## Human foreskin fibroblast proteins captured with HCMV lncRNA RNA4.9 (sense vs antisense probes)

RNA4.9 is one of the abundant long non-coding RNAs of human cytomegalovirus; it overlaps the viral lytic replication origin. Foreskin fibroblasts lytically infected with HCMV strain Toledo were UV-crosslinked, and RNA4.9 was pulled down with biotinylated probes. Proteins captured by RNA4.9-targeting probes were compared with those captured by probes of the opposite strand, which control for non-specific RNA capture.

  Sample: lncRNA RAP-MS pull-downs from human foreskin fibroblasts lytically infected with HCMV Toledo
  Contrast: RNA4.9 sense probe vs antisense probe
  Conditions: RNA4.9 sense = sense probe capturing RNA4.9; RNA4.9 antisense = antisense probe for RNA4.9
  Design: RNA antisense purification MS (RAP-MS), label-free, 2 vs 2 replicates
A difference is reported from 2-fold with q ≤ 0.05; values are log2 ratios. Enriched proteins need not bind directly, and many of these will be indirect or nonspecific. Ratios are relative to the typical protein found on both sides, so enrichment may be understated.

Of 1671 proteins tested, 205 were enriched.

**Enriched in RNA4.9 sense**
Gene,Protein name,Matched species,Log2 ratio,Consistent replicates
CPEB4,Cytoplasmic polyadenylation element-binding protein 4,Homo sapiens,+4.4,2/2
EDC4,Enhancer of mRNA-decapping protein 4,Homo sapiens,+3.8,2/2
FAM120A,Constitutive coactivator of PPAR-gamma-like protein 1,Homo sapiens,+3.5,2/2
ILF3,Interleukin enhancer-binding factor 3,Homo sapiens,+3.2,2/2
UL69,mRNA export factor ICP27 homolog,Human cytomegalovirus,+2.9,2/2

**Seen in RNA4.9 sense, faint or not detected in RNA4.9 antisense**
Gene,Protein,Organism,Replicates detected
ZC3H12A,Endoribonuclease ZC3H12A,Homo sapiens,2/2
PRRC2C,Protein PRRC2C,Homo sapiens,2/2
Xrn1,5'-3' exoribonuclease 1,Homo sapiens,2/2
HELZ2,3'-5' exoribonuclease HELZ2,Homo sapiens,2/2
YTHDF3,YTH domain-containing family protein 3,Homo sapiens,2/2
TNKS1BP1,182 kDa tankyrase-1-binding protein,Homo sapiens,2/2
TRIM25,E3 ubiquitin/ISG15 ligase TRIM25,Homo sapiens,2/2
ANKHD1,Ankyrin repeat and KH domain-containing protein 1,Homo sapiens,2/2
HELZ,Probable helicase with zinc finger domain,Homo sapiens,2/2
YLPM1,YLP motif-containing protein 1,Homo sapiens,2/2
EDC3,Enhancer of mRNA-decapping protein 3,Homo sapiens,2/2
RC3H2,Roquin-2,Homo sapiens,2/2
EIF4ENIF1,Eukaryotic translation initiation factor 4E transporter,Homo sapiens,2/2
ZNF638,Zinc finger protein 638,Homo sapiens,2/2
PATL1,Protein PAT1 homolog 1,Homo sapiens,2/2
RPS4X,"Small ribosomal subunit protein eS4, X isoform",Homo sapiens,2/2
SRRT,Serrate RNA effector molecule homolog,Homo sapiens,2/2
ADAR,Double-stranded RNA-specific adenosine deaminase,Homo sapiens,2/2
Cnot2,CCR4-NOT transcription complex subunit 2,Homo sapiens,2/2
ZC3H4,Zinc finger CCCH domain-containing protein 4,Homo sapiens,2/2
SAFB2,Scaffold attachment factor B2,Homo sapiens,2/2
MOV10,Helicase MOV-10,Homo sapiens,2/2
TNRC6A,Trinucleotide repeat-containing gene 6A protein,Homo sapiens,2/2
TNRC6B,Trinucleotide repeat-containing gene 6B protein,Homo sapiens,2/2
LSM14A,Protein LSM14 homolog A,Homo sapiens,2/2
SF3B1,Splicing factor 3B subunit 1,Homo sapiens,2/2
BAG3,BAG family molecular chaperone regulator 3,Homo sapiens,2/2
DCP1A,mRNA-decapping enzyme 1A,Homo sapiens,2/2
FNDC3B,Fibronectin type III domain-containing protein 3B,Homo sapiens,2/2
HBS1L,HBS1-like protein,Homo sapiens,2/2
STAU2,Double-stranded RNA-binding protein Staufen homolog 2,Homo sapiens,2/2
MEX3C,RNA-binding E3 ubiquitin-protein ligase MEX3C,Homo sapiens,2/2
ZC3H14,Zinc finger CCCH domain-containing protein 14,Homo sapiens,2/2
GEMIN5,Gem-associated protein 5,Homo sapiens,2/2
YTHDC2,3'-5' RNA helicase YTHDC2,Homo sapiens,2/2
RBMS3,"RNA-binding motif, single-stranded-interacting protein 3",Homo sapiens,2/2
RBM27,RNA-binding protein 27,Homo sapiens,2/2
POLDIP3,Polymerase delta-interacting protein 3,Homo sapiens,2/2
MBNL1,Muscleblind-like protein 1,Homo sapiens,2/2
MARS1,"Methionine--tRNA ligase, cytoplasmic",Homo sapiens,2/2
PCF11,Pre-mRNA cleavage complex 2 protein Pcf11,Homo sapiens,2/2
ZFR,Zinc finger RNA-binding protein,Homo sapiens,2/2
Ago2,Protein argonaute-2,Homo sapiens,2/2
EIF4G3,Eukaryotic translation initiation factor 4 gamma 3,Homo sapiens,2/2
ZNF318,Zinc finger protein 318,Homo sapiens,2/2
CPSF6,Cleavage and polyadenylation specificity factor subunit 6,Homo sapiens,2/2
CNOT3,CCR4-NOT transcription complex subunit 3,Homo sapiens,2/2
NUP153,Nuclear pore complex protein Nup153,Homo sapiens,2/2
USP10,Ubiquitin carboxyl-terminal hydrolase 10,Homo sapiens,2/2
OGT,UDP-N-acetylglucosamine--peptide N-acetylglucosaminyltransferase 110 kDa subunit,Homo sapiens,2/2
NCOA5,Nuclear receptor coactivator 5,Homo sapiens,2/2
RBM10,RNA-binding protein 10,Homo sapiens,2/2
MACF1,"Microtubule-actin cross-linking factor 1, isoforms 1/2/3/4/5",Homo sapiens,2/2
ZC3H11A,Zinc finger CCCH domain-containing protein 11A,Homo sapiens,2/2
PRRC2B,Protein PRRC2B,Homo sapiens,2/2
DDX20,Probable ATP-dependent RNA helicase DDX20,Homo sapiens,2/2
CNOT9,CCR4-NOT transcription complex subunit 9,Homo sapiens,2/2
ZCCHC14,Zinc finger CCHC domain-containing protein 14,Homo sapiens,2/2
RBM3,RNA-binding protein 3,Homo sapiens,2/2
RBMS2,"RNA-binding motif, single-stranded-interacting protein 2",Homo sapiens,2/2
KTN1,Kinectin,Homo sapiens,2/2
TRIP4,Activating signal cointegrator 1,Homo sapiens,2/2
ZFP36L2,mRNA decay activator protein ZFP36L2,Homo sapiens,2/2
MAGED1,Melanoma-associated antigen D1,Homo sapiens,2/2
BCLAF1,Bcl-2-associated transcription factor 1,Homo sapiens,2/2
FIP1L1,Pre-mRNA 3'-end-processing factor FIP1,Homo sapiens,2/2
SEC16A,Protein transport protein Sec16A,Homo sapiens,2/2
RANBP2,E3 SUMO-protein ligase RanBP2,Homo sapiens,2/2
PTK2,Focal adhesion kinase 1,Homo sapiens,2/2
LARP4,La-related protein 4,Homo sapiens,2/2
DHX57,Putative ATP-dependent RNA helicase DHX57,Homo sapiens,2/2
EIF4G2,Eukaryotic translation initiation factor 4 gamma 2,Homo sapiens,2/2
DDX42,ATP-dependent RNA helicase DDX42,Homo sapiens,2/2
ZC3H7A,Zinc finger CCCH domain-containing protein 7A,Homo sapiens,2/2
MEX3A,RNA-binding protein MEX3A,Homo sapiens,2/2
ZNF207,BUB3-interacting and GLEBS motif-containing protein ZNF207,Homo sapiens,2/2
PPP1R10,Serine/threonine-protein phosphatase 1 regulatory subunit 10,Homo sapiens,2/2
GIGYF1,GRB10-interacting GYF protein 1,Homo sapiens,2/2
CPEB2,Cytoplasmic polyadenylation element-binding protein 2,Homo sapiens,2/2
ASCC3,Activating signal cointegrator 1 complex subunit 3,Homo sapiens,2/2
AP3D1,AP-3 complex subunit delta-1,Homo sapiens,2/2
DCP1B,mRNA-decapping enzyme 1B,Homo sapiens,2/2
KIF2A,Kinesin-like protein KIF2A,Homo sapiens,2/2
ANKRD17,Ankyrin repeat domain-containing protein 17,Homo sapiens,2/2
CAD,Multifunctional protein CAD,Homo sapiens,2/2
FAM120C,Constitutive coactivator of PPAR-gamma-like protein 2,Homo sapiens,2/2
CNOT10,CCR4-NOT transcription complex subunit 10,Homo sapiens,2/2
CELF2,CUGBP Elav-like family member 2,Homo sapiens,2/2
MEIOC,Meiosis-specific coiled-coil domain-containing protein MEIOC,Homo sapiens,2/2
ZC3H7B,Zinc finger CCCH domain-containing protein 7B,Homo sapiens,2/2
TCERG1,Transcription elongation regulator 1,Homo sapiens,2/2
LUC7L3,Luc7-like protein 3,Homo sapiens,2/2
SRP72,Signal recognition particle subunit SRP72,Homo sapiens,2/2
EIF2A,Eukaryotic translation initiation factor 2A,Homo sapiens,2/2
CNOT4,CCR4-NOT transcription complex subunit 4,Homo sapiens,2/2
WDR33,pre-mRNA 3' end processing protein WDR33,Homo sapiens,2/2
RBFOX2,RNA binding protein fox-1 homolog 2,Homo sapiens,2/2
THOC2,THO complex subunit 2,Homo sapiens,2/2
RBM26,RNA-binding protein 26,Homo sapiens,2/2
USP9X,Ubiquitin carboxyl-terminal hydrolase 9X,Homo sapiens,2/2
OTUD4,OTU domain-containing protein 4,Homo sapiens,2/2
BICC1,Protein bicaudal C homolog 1,Homo sapiens,2/2
DDX24,ATP-dependent RNA helicase DDX24,Homo sapiens,2/2
RNF213,E3 ubiquitin-protein ligase RNF213,Homo sapiens,2/2
KIF5B,Kinesin-1 heavy chain,Homo sapiens,2/2
RBM38,RNA-binding protein 38,Homo sapiens,2/2
ARHGEF2,Rho guanine nucleotide exchange factor 2,Homo sapiens,2/2
AKAP8,A-kinase anchor protein 8,Homo sapiens,2/2
MCRIP1,Mapk-regulated corepressor-interacting protein 1,Homo sapiens,2/2
PRP4K,Serine/threonine-protein kinase PRP4 homolog,Homo sapiens,2/2
ZC3H12C,Probable ribonuclease ZC3H12C,Homo sapiens,2/2
ZNF598,E3 ubiquitin-protein ligase ZNF598,Homo sapiens,2/2
CCAR1,Cell division cycle and apoptosis regulator protein 1,Homo sapiens,2/2
OAS3,2'-5'-oligoadenylate synthase 3,Homo sapiens,2/2
CASC3,Protein CASC3,Homo sapiens,2/2
DDX19A,ATP-dependent RNA helicase DDX19A,Homo sapiens,2/2
SYMPK,Symplekin,Homo sapiens,2/2
UL95,Protein UL95,Human cytomegalovirus,2/2
SCYL1,N-terminal kinase-like protein,Homo sapiens,2/2
STRBP,Spermatid perinuclear RNA-binding protein,Homo sapiens,2/2
MAP1S,Microtubule-associated protein 1S,Homo sapiens,2/2
FNDC3A,Fibronectin type-III domain-containing protein 3A,Homo sapiens,2/2
ZCCHC8,Zinc finger CCHC domain-containing protein 8,Homo sapiens,2/2
ZFP36,mRNA decay activator protein ZFP36,Homo sapiens,2/2
SMAD2,Mothers against decapentaplegic homolog 2,Homo sapiens,2/2
MTDH,Protein LYRIC,Homo sapiens,2/2
LSM12,Protein LSM12,Homo sapiens,2/2
CPSF7,Cleavage and polyadenylation specificity factor subunit 7,Homo sapiens,2/2
CNN1,Calponin-1,Homo sapiens,2/2
SPEN,Msx2-interacting protein,Homo sapiens,2/2
NEC1,Nuclear egress protein 1,Human cytomegalovirus,2/2
PDCD11,Protein RRP5 homolog,Homo sapiens,2/2
SMG7,Nonsense-mediated mRNA decay factor SMG7,Homo sapiens,2/2
SNRPA,U1 small nuclear ribonucleoprotein A,Homo sapiens,2/2
SCAF4,SR-related and CTD-associated factor 4,Homo sapiens,2/2
EIF3H,Eukaryotic translation initiation factor 3 subunit H,Homo sapiens,2/2
SNRPB/SNRPN,Small nuclear ribonucleoprotein-associated proteins B and B',Homo sapiens,2/2
RBM33,RNA-binding protein 33,Homo sapiens,2/2
FHL1,Four and a half LIM domains protein 1,Homo sapiens,2/2
SMARCA4,SWI/SNF-related matrix-associated actin-dependent regulator of chromatin subfamily A member 4,Homo sapiens,2/2
EIF2S3,Eukaryotic translation initiation factor 2 subunit 3,Homo sapiens,2/2
U2AF1,Splicing factor U2AF 35 kDa subunit,Homo sapiens,2/2
TOX4,TOX high mobility group box family member 4,Homo sapiens,2/2
HECA,Headcase protein homolog,Homo sapiens,2/2
Smarcc2,SWI/SNF complex subunit SMARCC2,Homo sapiens,2/2
SEC24B,Protein transport protein Sec24B,Homo sapiens,2/2
NUP98,Nuclear pore complex protein Nup98-Nup96,Homo sapiens,2/2
MAP1A,Microtubule-associated protein 1A,Homo sapiens,2/2
NARS1,"Asparagine--tRNA ligase, cytoplasmic",Homo sapiens,2/2
PAPSS2,Bifunctional 3'-phosphoadenosine 5'-phosphosulfate synthase 2,Homo sapiens,2/2
NXF1,Nuclear RNA export factor 1,Homo sapiens,2/2
CC2D1A,Coiled-coil and C2 domain-containing protein 1A,Homo sapiens,2/2
DCP2,m7GpppN-mRNA hydrolase,Homo sapiens,2/2
HSPA4,Heat shock 70 kDa protein 4,Homo sapiens,2/2
QKI,KH domain-containing RNA-binding protein QKI,Homo sapiens,2/2
LMO7,LIM domain only protein 7,Homo sapiens,2/2
MYO1E,Unconventional myosin-Ie,Homo sapiens,2/2
PICALM,Phosphatidylinositol-binding clathrin assembly protein,Homo sapiens,2/2
PFKP,"ATP-dependent 6-phosphofructokinase, platelet type",Homo sapiens,2/2
SAMD4A,Protein Smaug homolog 1,Homo sapiens,2/2
YTHDC1,YTH domain-containing protein 1,Homo sapiens,2/2
S100A4,Protein S100-A4,Homo sapiens,2/2
PAIP1,Polyadenylate-binding protein-interacting protein 1,Homo sapiens,2/2
HABP4,Intracellular hyaluronan-binding protein 4,Homo sapiens,2/2
RAB11FIP5,Rab11 family-interacting protein 5,Homo sapiens,2/2
RCC1,Regulator of chromosome condensation,Homo sapiens,2/2
DOCK7,Dedicator of cytokinesis protein 7,Homo sapiens,2/2
NOL6,Nucleolar protein 6,Homo sapiens,2/2
SNX18,Sorting nexin-18,Homo sapiens,2/2
MYLK,"Myosin light chain kinase, smooth muscle",Homo sapiens,2/2
ZNFX1,NFX1-type zinc finger-containing protein 1,Homo sapiens,2/2
ATP6V1B2,"V-type proton ATPase subunit B, brain isoform",Homo sapiens,2/2
SART1,U4/U6.U5 tri-snRNP-associated protein 1,Homo sapiens,2/2
TOMM34,Mitochondrial import receptor subunit TOM34,Homo sapiens,2/2
MEX3D,RNA-binding protein MEX3D,Homo sapiens,2/2
TRIM56,E3 ubiquitin-protein ligase TRIM56,Homo sapiens,2/2
RNMT,mRNA cap guanine-N(7) methyltransferase,Homo sapiens,2/2
EML4,Echinoderm microtubule-associated protein-like 4,Homo sapiens,2/2
UACA,Uveal autoantigen with coiled-coil domains and ankyrin repeats,Homo sapiens,2/2
ZNF326,DBIRD complex subunit ZNF326,Homo sapiens,2/2
EIF4E,Eukaryotic translation initiation factor 4E,Homo sapiens,2/2
TUT7,Terminal uridylyltransferase 7,Homo sapiens,2/2
EP300/CREBBP,Histone acetyltransferase p300,Homo sapiens,2/2
PXN,Paxillin,Homo sapiens,2/2
TFG,Protein TFG,Homo sapiens,2/2
MYO1B,Unconventional myosin-Ib,Homo sapiens,2/2
RNF214,RING finger protein 214,Homo sapiens,2/2
NSUN2,RNA cytosine C(5)-methyltransferase NSUN2,Homo sapiens,2/2
UBE2D3,Ubiquitin-conjugating enzyme E2 D3,Homo sapiens,2/2
MKRN2,E3 ubiquitin-protein ligase makorin-2,Homo sapiens,2/2
ZCCHC24,Zinc finger CCHC domain-containing protein 24,Homo sapiens,2/2
brd4,Bromodomain-containing protein 4,Homo sapiens,2/2
MCM7,DNA replication licensing factor MCM7,Homo sapiens,2/2
MTREX,Exosome RNA helicase MTR4,Homo sapiens,2/2
SH3GLB1,Endophilin-B1,Homo sapiens,2/2
DHX38,Pre-mRNA-splicing factor ATP-dependent RNA helicase PRP16,Homo sapiens,2/2
UL31,Protein UL31,Human cytomegalovirus,2/2
RBMXL1,"RNA binding motif protein, X-linked-like-1",Homo sapiens,2/2
LSG1,Large subunit GTPase 1 homolog,Homo sapiens,2/2
EIF5,Eukaryotic translation initiation factor 5,Homo sapiens,2/2

Many enriched proteins are factors of mRNA decay, among them XRN1, EDC3, EDC4, Roquin-2 and the endoribonuclease ZC3H12A (Regnase-1), together with the m6A reader YTHDF3. The viral protein UL69, an mRNA export factor, is also enriched, as is the antiviral E3 ligase TRIM25. Values come from a crosslinked RNA pull-down and reflect association with the RNA, not abundance in the cell.